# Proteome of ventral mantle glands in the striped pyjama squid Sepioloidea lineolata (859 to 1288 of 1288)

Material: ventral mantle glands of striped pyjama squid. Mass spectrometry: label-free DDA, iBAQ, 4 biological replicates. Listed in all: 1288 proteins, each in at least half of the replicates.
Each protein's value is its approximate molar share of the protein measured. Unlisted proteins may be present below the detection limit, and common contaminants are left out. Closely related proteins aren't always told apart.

859. m.45848 – T-complex protein 1 subunit theta — 14 ppm
860. m.35701 – Rhomboid-related protein 2 — 14 ppm
861. m.45128 – N-terminal EF-hand calcium-binding protein 3 — 14 ppm
862. m.42216 — 14 ppm
863. m.14241 – Peptidyl-prolyl cis-trans isomerase B — 14 ppm
864. m.47351 – Myosin heavy chain, striated muscle — 14 ppm
865. m.20866 — 14 ppm
866. m.35295 – Protein-glutamine gamma-glutamyltransferase K — 14 ppm
867. m.53190 – Integrin beta pat-3 — 14 ppm
868. m.34879 – Membrane-associated protein Hem — 14 ppm
869. m.42663 – MAGUK p55 subfamily member 6 — 14 ppm
870. m.26573 – Ornithine carbamoyltransferase, mitochondrial — 14 ppm
871. m.39343 – 1,4-alpha-glucan-branching enzyme — 14 ppm
872. m.6566 – Eukaryotic translation initiation factor 3 subunit H {ECO:0000255 — 13 ppm
873. m.23045 – Activated RNA polymerase II transcriptional coactivator p15 — 13 ppm
874. m.17956 – 60S ribosomal protein L8 — 13 ppm
875. m.24514 – 26S protease regulatory subunit 6A — 13 ppm
876. m.31257 – Myotrophin — 13 ppm
877. m.47121 – Somatomedin-B and thrombospondin type-1 domain-containing protein — 13 ppm
878. m.19378 – Lysine--tRNA ligase — 13 ppm
879. m.40241 — 13 ppm
880. m.40350 – Uncharacterized oxidoreductase At1g06690, chloroplastic — 13 ppm
881. m.45820 – Dynamin-1 — 13 ppm
882. m.38143 – Insulin-degrading enzyme — 13 ppm
883. m.55965 – Fibulin-1 — 13 ppm
884. m.35761 – Ubiquilin-1 — 13 ppm
885. m.46704 – Guanine nucleotide-binding protein G(s) subunit alpha — 13 ppm
886. m.34262 – Titin — 12 ppm
887. m.17735 – NADH dehydrogenase — 12 ppm
888. m.9798 – 60S ribosomal protein L13 — 12 ppm
889. m.20002 – Glutamate receptor 2 — 12 ppm
890. m.18670 – Neurexin-4 — 12 ppm
891. m.45356 – Calmodulin-like protein 5 — 12 ppm
892. m.49031 – rRNA 2'-O-methyltransferase fibrillarin — 12 ppm
893. m.22886 – 26S proteasome non-ATPase regulatory subunit 13 — 12 ppm
894. m.22961 – Arsenite methyltransferase — 12 ppm
895. m.31367 – Norsolorinic acid reductase A — 12 ppm
896. m.37002 – Glutamate dehydrogenase, mitochondrial — 12 ppm
897. m.42811 – Trifunctional enzyme subunit alpha, mitochondrial — 12 ppm
898. m.38288 – Alpha-2-macroglobulin-like protein 1 — 12 ppm
899. m.37049 – Stereocilin — 12 ppm
900. m.42330 — 12 ppm
901. m.30569 – Filamin-A — 11 ppm
902. m.11463 – Sorting nexin-6 — 11 ppm
903. m.12761 – Glycogen debranching enzyme — 11 ppm
904. m.2227 – Tissue factor pathway inhibitor — 11 ppm
905. m.30265 – Actin-related protein 2/3 complex subunit 3 — 11 ppm
906. m.39078 – Unc-112-related protein — 11 ppm
907. m.28068 – T-complex protein 1 subunit delta — 11 ppm
908. m.35574 – Sulfide:quinone oxidoreductase, mitochondrial — 11 ppm
909. m.44969 – 40S ribosomal protein S12 — 11 ppm
910. m.28776 – Heterochromatin protein 1-binding protein 3 — 11 ppm
911. m.24505 – NADH dehydrogenase — 11 ppm
912. m.20981 – Importin subunit beta-1 — 11 ppm
913. m.61319 – Serine/arginine-rich splicing factor 1 — 11 ppm
914. m.43970 – Nucleolin — 11 ppm
915. m.34492 – Multifunctional protein ADE2 — 11 ppm
916. m.2130 — 11 ppm
917. m.37744 – Actophorin — 11 ppm
918. m.23369 — 11 ppm
919. m.16431 – Transmembrane emp24 domain-containing protein 10 — 11 ppm
920. m.22199 – Tumor protein D52 — 11 ppm
921. m.13295 – Glycerol-3-phosphate dehydrogenase — 11 ppm
922. m.8827 – Dolichyl-diphosphooligosaccharide--protein glycosyltransferase subunit 2 — 10 ppm
923. m.27092 – Adenylate kinase 2, mitochondrial {ECO:0000255 — 10 ppm
924. m.40709 – Serpin B6 — 10 ppm
925. m.44137 – Angiopoietin-related protein 4 — 10 ppm
926. m.20710 — 10 ppm
927. m.32950 — 10 ppm
928. m.34830 – DnaJ homolog subfamily B member 4 — 9.9 ppm
929. m.59175 – Heparanase — 9.9 ppm
930. m.31733 – Glucose-6-phosphate 1-dehydrogenase — 9.9 ppm
931. m.12865 – 60S ribosomal protein L15 — 9.9 ppm
932. m.43501 – Integrin-linked protein kinase — 9.9 ppm
933. m.55612 — 9.8 ppm
934. m.37227 – Uncharacterized protein C3orf38 homolog — 9.7 ppm
935. m.3744 – Acetylcholinesterase — 9.7 ppm
936. m.18937 – Medium-chain specific acyl-CoA dehydrogenase, mitochondrial — 9.7 ppm
937. m.18323 – Nucleobindin-2 — 9.7 ppm
938. m.44077 – 60 kDa neurofilament protein — 9.7 ppm
939. m.44684 – Ubiquitin carboxyl-terminal hydrolase 14 — 9.6 ppm
940. m.55680 – Aminopeptidase N — 9.6 ppm
941. m.51528 — 9.6 ppm
942. m.20218 – Succinyl-CoA ligase — 9.6 ppm
943. m.15976 – Mesencephalic astrocyte-derived neurotrophic factor — 9.5 ppm
944. m.36514 – Actin-related protein 2/3 complex subunit 1A — 9.5 ppm
945. m.27756 – Obg-like ATPase 1 {ECO:0000255 — 9.5 ppm
946. m.51869 – Ryanodine receptor — 9.5 ppm
947. m.31435 – Uncharacterized protein C05D11.1 — 9.5 ppm
948. m.24551 – Peptidyl-prolyl cis-trans isomerase FKBP4 — 9.5 ppm
949. m.26551 – UTP--glucose-1-phosphate uridylyltransferase — 9.4 ppm
950. m.43207 – Double-stranded RNA-specific editase 1 — 9.4 ppm
951. m.52613 – 60S ribosomal protein L22 — 9.4 ppm
952. m.17230 – Omega-amidase NIT2 — 9.3 ppm
953. m.15866 – Prohibitin-2 — 9.3 ppm
954. m.41797 – PDZ and LIM domain protein 3 — 9.1 ppm
955. m.40038 – Aconitate hydratase, mitochondrial — 9 ppm
956. m.5261 – Cytochrome c oxidase subunit 6B — 9 ppm
957. m.36867 – Cullin-associated NEDD8-dissociated protein 1 — 9 ppm
958. m.45734 – Golgi reassembly-stacking protein 2 — 8.8 ppm
959. m.26174 – Enoyl-CoA hydratase, mitochondrial — 8.6 ppm
960. m.26048 – Tyrosine-protein kinase Src42A — 8.6 ppm
961. m.37041 – Neuronal calcium sensor 1 — 8.6 ppm
962. m.7464 – Non-syndromic hearing impairment protein 5 — 8.5 ppm
963. m.37343 – ADP-ribosylation factor-like protein 8A — 8.5 ppm
964. m.45882 — 8.4 ppm
965. m.38977 – T-complex protein 1 subunit beta — 8.4 ppm
966. m.42176 – Trimeric intracellular cation channel type B — 8.4 ppm
967. m.59491 – Proteasome subunit alpha type-4 — 8.4 ppm
968. m.16777 – Putative adenosylhomocysteinase 3 — 8.3 ppm
969. m.30615 – 26S proteasome non-ATPase regulatory subunit 14 — 8.3 ppm
970. m.7684 – 26S proteasome non-ATPase regulatory subunit 8 — 8.3 ppm
971. m.35700 – Alpha-N-acetylglucosaminidase — 8.3 ppm
972. m.4456 – Protocadherin-like wing polarity protein stan — 8.2 ppm
973. m.11781 – 26S protease regulatory subunit 6B — 8.2 ppm
974. m.37594 – Peptidyl-prolyl cis-trans isomerase — 8.1 ppm
975. m.958 – Dystonin — 8.1 ppm
976. m.46444 – Protein asteroid homolog 1 — 8 ppm
977. m.30373 – Heterogeneous nuclear ribonucleoprotein K — 8 ppm
978. m.33004 – Apoptosis-inducing factor 1, mitochondrial — 8 ppm
979. m.45092 – Coatomer subunit delta — 8 ppm
980. m.32411 – Alpha-aminoadipic semialdehyde synthase, mitochondrial — 8 ppm
981. m.42986 – TAR DNA-binding protein 43 — 7.9 ppm
982. m.1730 – Laminin subunit beta-1 — 7.9 ppm
983. m.49418 — 7.8 ppm
984. m.46330 – Heterogeneous nuclear ribonucleoprotein L — 7.8 ppm
985. m.31969 – Dihydrolipoyllysine-residue succinyltransferase component of 2-oxoglutarate dehydrogenase complex, mitochondrial — 7.8 ppm
986. m.45688 – Basic leucine zipper and W2 domain-containing protein 1 — 7.8 ppm
987. m.7839 – CD109 antigen — 7.7 ppm
988. m.34367 – Septin-2 — 7.7 ppm
989. m.48845 – Probable assembly chaperone of rpl4 {ECO:0000305} — 7.6 ppm
990. m.39481 – Epoxide hydrolase 4 — 7.5 ppm
991. m.20085 – Cytochrome b-c1 complex subunit 2, mitochondrial — 7.5 ppm
992. m.43065 – Carbonic anhydrase 2 — 7.5 ppm
993. m.43936 – C-1-tetrahydrofolate synthase, cytoplasmic — 7.4 ppm
994. m.16076 – Acid ceramidase — 7.3 ppm
995. m.46768 – Titin — 7.3 ppm
996. m.44195 – Dihydrolipoyl dehydrogenase, mitochondrial — 7.3 ppm
997. m.21275 – Zinc finger RNA-binding protein — 7.2 ppm
998. m.23512 – Programmed cell death protein 6 — 7.2 ppm
999. m.41378 – Riboflavin kinase — 7.1 ppm
1000. m.28965 – Coatomer subunit gamma-2 — 7 ppm
1001. m.15725 – Voltage-dependent calcium channel subunit alpha-2/delta-2 — 7 ppm
1002. m.21606 – UDP-glucose 4-epimerase {ECO:0000250 — 7 ppm
1003. m.27479 – Kinesin heavy chain — 6.9 ppm
1004. m.38371 – Neuronal calcium sensor 2 — 6.8 ppm
1005. m.23370 – Reticulocalbin-2 — 6.8 ppm
1006. m.47929 – Spectrin alpha chain — 6.8 ppm
1007. m.15894 — 6.7 ppm
1008. m.22840 – Prominin-1 — 6.7 ppm
1009. m.34249 – T-complex protein 1 subunit gamma — 6.6 ppm
1010. m.7401 – Ras-related protein R-Ras2 — 6.6 ppm
1011. m.20869 – V-type proton ATPase subunit G 1 — 6.6 ppm
1012. m.10647 – Methionine adenosyltransferase 2 subunit beta — 6.6 ppm
1013. m.35239 – ES1 protein homolog, mitochondrial — 6.6 ppm
1014. m.14893 – 26S protease regulatory subunit 4 — 6.6 ppm
1015. m.37857 – Cytoplasmic dynein 1 heavy chain 1 — 6.6 ppm
1016. m.5279 – Actin-5C — 6.5 ppm
1017. m.16590 – Dual specificity mitogen-activated protein kinase kinase 6 — 6.5 ppm
1018. m.38544 – Hydroxysteroid dehydrogenase-like protein 2 — 6.5 ppm
1019. m.15619 – NADH dehydrogenase — 6.5 ppm
1020. m.19330 – Kinectin — 6.5 ppm
1021. m.55668 – Complement component 1 Q subcomponent-binding protein, mitochondrial — 6.5 ppm
1022. m.25603 – ATP-citrate synthase — 6.5 ppm
1023. m.28788 – N-acetylglucosamine-6-sulfatase — 6.5 ppm
1024. m.29360 – Ras-related protein Rab-27A — 6.5 ppm
1025. m.41279 – Eukaryotic translation initiation factor 3 subunit D {ECO:0000255 — 6.5 ppm
1026. m.28723 – Probable beta-D-xylosidase 6 — 6.4 ppm
1027. m.42987 – TAR DNA-binding protein 43 — 6.4 ppm
1028. m.21499 – Methylmalonic aciduria and homocystinuria type C protein homolog — 6.3 ppm
1029. m.19834 – Triple functional domain protein — 6.3 ppm
1030. m.58233 — 6.3 ppm
1031. m.52171 – Thioredoxin domain-containing protein 17 — 6.3 ppm
1032. m.16951 – Diphosphomevalonate decarboxylase — 6.3 ppm
1033. m.26489 – Isocitrate dehydrogenase — 6.2 ppm
1034. m.36119 – Probable isocitrate dehydrogenase — 6.1 ppm
1035. m.50991 – MICOS complex subunit Mic60 — 6.1 ppm
1036. m.47235 – Talin-1 — 6.1 ppm
1037. m.34155 – Protein scribble homolog — 6 ppm
1038. m.40970 – DBH-like monooxygenase protein 1 — 6 ppm
1039. m.18929 — 6 ppm
1040. m.59159 – Putative ATP-dependent RNA helicase me31b — 6 ppm
1041. m.35921 – Mitochondrial fission 1 protein — 6 ppm
1042. m.46065 – Troponin T, skeletal muscle — 6 ppm
1043. m.48872 – 26S proteasome non-ATPase regulatory subunit 12 — 6 ppm
1044. m.39956 – Protein SSUH2 homolog — 6 ppm
1045. m.12727 – Protein LZIC — 5.9 ppm
1046. m.49825 – Inosine-5'-monophosphate dehydrogenase 1b {ECO:0000255 — 5.9 ppm
1047. m.35379 – Pyruvate dehydrogenase E1 component subunit beta, mitochondrial — 5.9 ppm
1048. m.37991 – Synaptobrevin homolog YKT6 — 5.9 ppm
1049. m.18380 – Protein ABHD17B {ECO:0000305} — 5.9 ppm
1050. m.43097 – Soma ferritin — 5.9 ppm
1051. m.54847 – Thioredoxin-dependent peroxide reductase, mitochondrial — 5.9 ppm
1052. m.1337 – Peptidyl-prolyl cis-trans isomerase B — 5.9 ppm
1053. m.26168 – 60S ribosomal protein L6 — 5.9 ppm
1054. m.20136 – Metabotropic glutamate receptor 7 — 5.9 ppm
1055. m.42994 – Serine/arginine-rich splicing factor 4 — 5.8 ppm
1056. m.52346 – UTP--glucose-1-phosphate uridylyltransferase — 5.8 ppm
1057. m.13944 – T-complex protein 1 subunit eta — 5.8 ppm
1058. m.14220 – Delta-1-pyrroline-5-carboxylate dehydrogenase, mitochondrial — 5.7 ppm
1059. m.34821 – UDP-N-acetylhexosamine pyrophosphorylase — 5.7 ppm
1060. m.34570 – Cathepsin Z — 5.7 ppm
1061. m.33572 – Wiskott-Aldrich syndrome protein family member 3 — 5.6 ppm
1062. m.30989 – Disks large-associated protein 1 — 5.6 ppm
1063. m.59581 – 60S ribosomal protein L19 — 5.6 ppm
1064. m.42929 – Protein wos2 — 5.6 ppm
1065. m.11423 – 26S protease regulatory subunit 8 — 5.6 ppm
1066. m.31424 – Cadherin-87A — 5.5 ppm
1067. m.2528 – Tankyrase-like protein {ECO:0000303 — 5.5 ppm
1068. m.32240 – Tripartite motif-containing protein 2 — 5.5 ppm
1069. m.35766 – Annexin A7 — 5.5 ppm
1070. m.25832 – Squidulin — 5.4 ppm
1071. m.48463 – L-xylulose reductase — 5.4 ppm
1072. m.13248 – Ubiquitin-conjugating enzyme E2 variant 2 — 5.4 ppm
1073. m.39022 — 5.3 ppm
1074. m.59429 – Calpain-B — 5.3 ppm
1075. m.12811 – ADP-ribosylation factor 6 — 5.3 ppm
1076. m.44651 – Inter-alpha-trypsin inhibitor heavy chain H3 — 5.3 ppm
1077. m.17524 – Eukaryotic translation initiation factor 2 subunit 1 — 5.2 ppm
1078. m.33341 – 26S protease regulatory subunit 7 — 5.2 ppm
1079. m.33671 – Phosphate carrier protein, mitochondrial — 5.1 ppm
1080. m.14036 – Ribosomal protein S6 kinase 2 alpha — 5.1 ppm
1081. m.24742 – Aminoacyl tRNA synthase complex-interacting multifunctional protein 2 — 5.1 ppm
1082. m.49896 – Titin — 5.1 ppm
1083. m.61350 – Proline dehydrogenase 1, mitochondrial — 5 ppm
1084. m.10113 — 5 ppm
1085. m.55627 – Heparanase — 5 ppm
1086. m.10147 – Phosphomannomutase — 5 ppm
1087. m.32728 – Phenylalanine--tRNA ligase beta subunit — 5 ppm
1088. m.1318 – Deoxyribose-phosphate aldolase — 4.9 ppm
1089. m.36811 – Eukaryotic translation initiation factor 3 subunit L {ECO:0000255 — 4.9 ppm
1090. m.24162 – Dihydrolipoyl dehydrogenase, mitochondrial — 4.9 ppm
1091. m.21051 – RNA-binding protein Nova-1 — 4.9 ppm
1092. m.49218 – Rho GTPase-activating protein 1 — 4.7 ppm
1093. m.14710 – Calmodulin — 4.7 ppm
1094. m.25230 – Stress-70 protein, mitochondrial — 4.7 ppm
1095. m.34709 – Aldo-keto reductase family 1 member B10 — 4.7 ppm
1096. m.26084 – 3-hydroxyisobutyryl-CoA hydrolase, mitochondrial — 4.7 ppm
1097. m.8469 – Major vault protein {ECO:0000312 — 4.5 ppm
1098. m.46885 – Titin — 4.5 ppm
1099. m.17449 – Disks large homolog 1 — 4.5 ppm
1100. m.53358 — 4.5 ppm
1101. m.47157 – Myosin-IIIb — 4.4 ppm
1102. m.41247 – 26S proteasome non-ATPase regulatory subunit 11B — 4.4 ppm
1103. m.44921 – Adenylosuccinate synthetase isozyme 1 {ECO:0000255 — 4.4 ppm
1104. m.60917 – Mannose-1-phosphate guanyltransferase beta — 4.3 ppm
1105. m.19982 – 60S ribosomal protein L5 — 4.3 ppm
1106. m.57502 – Neurexin-3a — 4.2 ppm
1107. m.23930 – Ubiquitin-fold modifier-conjugating enzyme 1 — 4.2 ppm
1108. m.26732 – Collagen alpha-1(XII) chain — 4.1 ppm
1109. m.24245 – Tetraspanin-8 — 4.1 ppm
1110. m.10959 – Histidine triad nucleotide-binding protein 2, mitochondrial — 4 ppm
1111. m.10915 – Alpha-N-acetylglucosaminidase — 4 ppm
1112. m.35707 – Probable ATP-dependent RNA helicase DDX17 — 3.9 ppm
1113. m.3600 – Leucyl-cystinyl aminopeptidase — 3.9 ppm
1114. m.44629 – Cartilage matrix protein — 3.9 ppm
1115. m.29930 – Heterogeneous nuclear ribonucleoprotein A1 — 3.9 ppm
1116. m.23436 – Putative pyridoxal-dependent decarboxylase domain-containing protein 2 — 3.9 ppm
1117. m.13068 – Collagen alpha-1(XII) chain — 3.8 ppm
1118. m.43209 – Double-stranded RNA-specific editase 1 — 3.8 ppm
1119. m.35744 – Metabotropic glutamate receptor 3 — 3.8 ppm
1120. m.23922 – Dihydrolipoyllysine-residue acetyltransferase component of pyruvate dehydrogenase complex, mitochondrial — 3.7 ppm
1121. m.55597 – Lysosomal alpha-glucosidase — 3.7 ppm
1122. m.47016 – Coatomer subunit epsilon — 3.7 ppm
1123. m.51448 – Cytochrome P450 3A16 — 3.7 ppm
1124. m.57587 – Thyrotropin-releasing hormone-degrading ectoenzyme — 3.6 ppm
1125. m.23135 – Signal transducer and activator of transcription 5B — 3.5 ppm
1126. m.27119 – Phenylalanine--tRNA ligase alpha subunit B — 3.5 ppm
1127. m.29734 – Nuclear receptor corepressor 1 — 3.5 ppm
1128. m.61091 – ADP-ribosylation factor-like protein 1 — 3.5 ppm
1129. m.36406 – Probable metabotropic glutamate receptor mgl-1 — 3.5 ppm
1130. m.36902 — 3.4 ppm
1131. m.46102 – von Willebrand factor D and EGF domain-containing protein — 3.4 ppm
1132. m.24379 – Succinyl-CoA:3-ketoacid coenzyme A transferase 1, mitochondrial — 3.4 ppm
1133. m.16598 – Cadherin EGF LAG seven-pass G-type receptor 3 — 3.4 ppm
1134. m.39877 – Cartilage oligomeric matrix protein — 3.4 ppm
1135. m.17616 – Threonine--tRNA ligase, cytoplasmic — 3.4 ppm
1136. m.37584 – Peptidyl-prolyl cis-trans isomerase — 3.3 ppm
1137. m.44625 – PDZ and LIM domain protein Zasp — 3.3 ppm
1138. m.22813 – Transmembrane emp24 domain-containing protein eca {ECO:0000250 — 3.2 ppm
1139. m.12018 — 3.2 ppm
1140. m.48764 – Receptor-type tyrosine-protein phosphatase delta — 3.2 ppm
1141. m.18058 – Serine/threonine-protein phosphatase PP2A — 3.2 ppm
1142. m.35 – Putative peptidyl-prolyl cis-trans isomerase dodo — 3.2 ppm
1143. m.35987 – Cytoplasmic FMR1-interacting protein — 3.1 ppm
1144. m.16358 – Sequestosome-1 — 3.1 ppm
1145. m.43425 – N-acetylated-alpha-linked acidic dipeptidase 2 — 3.1 ppm
1146. m.47526 – Lysosomal alpha-mannosidase — 3.1 ppm
1147. m.22094 – Dolichyl-diphosphooligosaccharide--protein glycosyltransferase subunit 1 — 3.1 ppm
1148. m.22745 – D-arabinono-1,4-lactone oxidase — 3.1 ppm
1149. m.21559 – Calpain-B — 3.1 ppm
1150. m.35772 – Enolase-phosphatase E1 {ECO:0000255 — 3 ppm
1151. m.38997 — 3 ppm
1152. m.60031 – Ribosomal protein S6 kinase alpha-3 — 3 ppm
1153. m.42775 – ATP-dependent RNA helicase A — 3 ppm
1154. m.41748 – Unconventional myosin-VI — 3 ppm
1155. m.35324 – Alanine--tRNA ligase, cytoplasmic {ECO:0000255 — 2.9 ppm
1156. m.23328 – Spliceosome RNA helicase Ddx39b — 2.9 ppm
1157. m.42191 – Protein DD3-3 — 2.9 ppm
1158. m.61120 – Cytochrome c oxidase subunit 4 isoform 2, mitochondrial — 2.9 ppm
1159. m.20827 – Tissue alpha-L-fucosidase — 2.9 ppm
1160. m.8597 – Proteasome subunit beta type-7 — 2.8 ppm
1161. m.51311 – Carbamoyl-phosphate synthase — 2.8 ppm
1162. m.18539 – Succinyl-CoA ligase — 2.8 ppm
1163. m.26946 – MICAL-like protein 2 — 2.8 ppm
1164. m.25845 – Uridine diphosphate glucose pyrophosphatase — 2.8 ppm
1165. m.35300 – NAD(P) transhydrogenase, mitochondrial — 2.7 ppm
1166. m.36712 – Proliferation-associated protein 2G4 — 2.7 ppm
1167. m.49906 — 2.7 ppm
1168. m.7291 – 3-hydroxyacyl-CoA dehydrogenase type-2 — 2.6 ppm
1169. m.35315 – 26S proteasome non-ATPase regulatory subunit 1 — 2.6 ppm
1170. m.30384 – Aldehyde dehydrogenase family 3 member B1 — 2.6 ppm
1171. m.11098 — 2.6 ppm
1172. m.24929 – Staphylococcal nuclease domain-containing protein 1 — 2.5 ppm
1173. m.49522 – Endoplasmic reticulum resident protein 44 — 2.5 ppm
1174. m.38450 – Aspartate--tRNA ligase, cytoplasmic — 2.4 ppm
1175. m.32122 – Paxillin — 2.4 ppm
1176. m.37300 – Coatomer subunit beta' — 2.4 ppm
1177. m.19449 – Eukaryotic translation initiation factor 2 subunit 3 — 2.4 ppm
1178. m.24846 – Mitochondrial-processing peptidase subunit beta — 2.4 ppm
1179. m.11670 – Ubiquitin-like modifier-activating enzyme 5 — 2.4 ppm
1180. m.3599 – Endoplasmic reticulum aminopeptidase 1 — 2.4 ppm
1181. m.49421 — 2.3 ppm
1182. m.50056 – Malignant T-cell-amplified sequence 1 — 2.3 ppm
1183. m.27077 – 2-amino-3-ketobutyrate coenzyme A ligase, mitochondrial — 2.3 ppm
1184. m.19149 – Advillin — 2.3 ppm
1185. m.25490 – Serpin B9 — 2.3 ppm
1186. m.39751 – Sodium- and chloride-dependent GABA transporter 2 — 2.3 ppm
1187. m.3490 — 2.2 ppm
1188. m.42667 – Tankyrase-like protein {ECO:0000303 — 2.1 ppm
1189. m.2728 – Laminin subunit alpha-4 — 2.1 ppm
1190. m.30076 – Eukaryotic translation initiation factor 3 subunit A {ECO:0000255 — 2.1 ppm
1191. m.14361 – Dynactin subunit 2 — 2.1 ppm
1192. m.36823 – Protein disulfide-isomerase A5 — 2.1 ppm
1193. m.49145 – S-adenosylmethionine synthase isoform type-2 — 2.1 ppm
1194. m.12925 — 2 ppm
1195. m.20144 – Transmembrane emp24 domain-containing protein 2 — 2 ppm
1196. m.27049 – Beta-galactosidase — 2 ppm
1197. m.1866 — 2 ppm
1198. m.24750 – Ubiquitin carboxyl-terminal hydrolase isozyme L5 — 2 ppm
1199. m.49620 – Ankyrin-2 — 2 ppm
1200. m.53790 – Signal peptidase complex subunit 3 — 2 ppm
1201. m.36162 – Vacuolar protein sorting-associated protein 35 — 2 ppm
1202. m.46895 – Titin — 1.9 ppm
1203. m.23381 – Succinate dehydrogenase — 1.9 ppm
1204. m.36509 – Dynamin-1-like protein — 1.9 ppm
1205. m.22136 – Very long-chain specific acyl-CoA dehydrogenase, mitochondrial — 1.9 ppm
1206. m.19276 – Dolichyl-diphosphooligosaccharide--protein glycosyltransferase 48 kDa subunit — 1.9 ppm
1207. m.33264 – Lysosomal alpha-mannosidase — 1.9 ppm
1208. m.43870 – Elongation factor 2 — 1.9 ppm
1209. m.36327 – O-methyltransferase MdmC — 1.8 ppm
1210. m.46299 – Cysteine-rich venom protein LIO1 — 1.8 ppm
1211. m.43388 – Putative hexokinase HKDC1 — 1.8 ppm
1212. m.3819 – Eukaryotic translation initiation factor 2A — 1.8 ppm
1213. m.55040 – Titin — 1.8 ppm
1214. m.30709 – Coatomer subunit beta — 1.8 ppm
1215. m.41891 – Collagen alpha-1(XII) chain — 1.8 ppm
1216. m.10591 – Prefoldin subunit 1 — 1.7 ppm
1217. m.32246 – Aldehyde dehydrogenase family 16 member A1 — 1.7 ppm
1218. m.56763 – Glycogen debranching enzyme — 1.7 ppm
1219. m.42685 – Sorting nexin-12 — 1.7 ppm
1220. m.33025 – Acylamino-acid-releasing enzyme — 1.7 ppm
1221. m.10792 – NADH dehydrogenase — 1.6 ppm
1222. m.33680 – Redox-regulatory protein FAM213A — 1.6 ppm
1223. m.39327 – Importin-5 — 1.6 ppm
1224. m.48548 – RNA binding motif protein, X-linked-like-1 — 1.5 ppm
1225. m.27178 – Pyruvate kinase PKM — 1.5 ppm
1226. m.22800 – NADH dehydrogenase — 1.5 ppm
1227. m.4449 – Ribose-5-phosphate isomerase — 1.5 ppm
1228. m.15636 – 40S ribosomal protein S5 — 1.5 ppm
1229. m.35622 – Fibrillin-2 — 1.4 ppm
1230. m.22988 – Glycerol-3-phosphate dehydrogenase, mitochondrial — 1.4 ppm
1231. m.30747 – Kynurenine--oxoglutarate transaminase 3 — 1.4 ppm
1232. m.31503 – Protein CutA homolog — 1.3 ppm
1233. m.31021 – Ras GTPase-activating-like protein IQGAP1 — 1.3 ppm
1234. m.14037 — 1.3 ppm
1235. m.46163 – Nuclear protein localization protein 4 homolog — 1.3 ppm
1236. m.8725 – Hypoxia up-regulated protein 1 — 1.3 ppm
1237. m.42141 – Transmembrane 9 superfamily member 2 — 1.3 ppm
1238. m.52010 – Choline/ethanolamine kinase — 1.3 ppm
1239. m.42014 – Serine/threonine-protein phosphatase 2A 56 kDa regulatory subunit alpha isoform — 1.2 ppm
1240. m.42605 – Glutathione S-transferase theta-1 — 1.2 ppm
1241. m.60146 — 1.2 ppm
1242. m.46293 – CUB and sushi domain-containing protein 1 — 1.2 ppm
1243. m.19338 – Signal recognition particle receptor subunit alpha — 1.2 ppm
1244. m.41126 – Flavin-containing monooxygenase FMO GS-OX-like 3 — 1.2 ppm
1245. m.33970 – UTP--glucose-1-phosphate uridylyltransferase — 1.1 ppm
1246. m.38002 – E3 ubiquitin-protein ligase NEDD4-like — 1.1 ppm
1247. m.57570 – E3 ubiquitin-protein ligase HERC2 — 1.1 ppm
1248. m.48536 – Cyclic GMP-AMP synthase — 1.1 ppm
1249. m.25424 – Mitochondrial amidoxime reducing component 2 — 1.1 ppm
1250. m.28927 – Coatomer subunit alpha — 1.1 ppm
1251. m.32591 – Ryanodine receptor — 1.1 ppm
1252. m.8362 – Regulator of chromosome condensation — 1.1 ppm
1253. m.18939 – Serine/threonine-protein kinase PAK 2 — 1.1 ppm
1254. m.19408 – Titin — 1 ppm
1255. m.8561 – Lysophosphatidic acid phosphatase type 6 — 1 ppm
1256. m.51712 – Ubiquitin-conjugating enzyme E2 N — 0.99 ppm
1257. m.42053 – Disco-interacting protein 2 homolog C — 0.98 ppm
1258. m.44081 – Poly(A)-specific ribonuclease PARN — 0.98 ppm
1259. m.24273 – Junctophilin-1 — 0.92 ppm
1260. m.30401 — 0.9 ppm
1261. m.45446 – Eukaryotic translation initiation factor 3 subunit G {ECO:0000255 — 0.85 ppm
1262. m.38967 – DnaJ homolog subfamily A member 1 — 0.84 ppm
1263. m.52940 – Cytoplasmic dynein 1 heavy chain 1 — 0.81 ppm
1264. m.33649 – Eukaryotic peptide chain release factor GTP-binding subunit ERF3A — 0.79 ppm
1265. m.5345 – Aldehyde dehydrogenase family 3 member B1 — 0.78 ppm
1266. m.33179 – Probable ATP-dependent RNA helicase DDX58 — 0.78 ppm
1267. m.51828 – Sorting nexin-5 — 0.72 ppm
1268. m.24952 – Myosin light chain kinase, smooth muscle — 0.7 ppm
1269. m.36521 – 26S proteasome non-ATPase regulatory subunit 2 — 0.68 ppm
1270. m.23528 – Proteasome subunit alpha type-5 — 0.64 ppm
1271. m.49233 – Spectrin beta chain, non-erythrocytic 2 — 0.64 ppm
1272. m.21470 – Mitochondrial carnitine/acylcarnitine carrier protein — 0.62 ppm
1273. m.35249 – Protein transport protein Sec23A — 0.58 ppm
1274. m.24099 – Methionine--tRNA ligase, cytoplasmic — 0.57 ppm
1275. m.31995 – Voltage-dependent L-type calcium channel subunit beta-2 — 0.56 ppm
1276. m.33562 – Protein phosphatase 1B — 0.53 ppm
1277. m.40687 – Zinc finger protein 609 — 0.51 ppm
1278. m.40918 – Eukaryotic translation initiation factor 3 subunit I {ECO:0000255 — 0.49 ppm
1279. m.12482 – UPF0568 protein C14orf166 homolog — 0.34 ppm
1280. m.59678 – Trans-2-enoyl-CoA reductase, mitochondrial — 0.34 ppm
1281. m.27723 – Probable G-protein coupled receptor 158 — 0.33 ppm
1282. m.39020 – Actin, cytoplasmic — 0.31 ppm
1283. m.26028 – AP-2 complex subunit alpha-2 — 0.28 ppm
1284. m.31835 – Sacsin — 0.27 ppm
1285. m.19973 – Integrin beta-PS — 0.24 ppm
1286. m.16755 – Putative amine oxidase — 0.23 ppm
1287. m.27322 – Inter-alpha-trypsin inhibitor heavy chain H3 — 0.18 ppm
1288. m.38992 — 0.088 ppm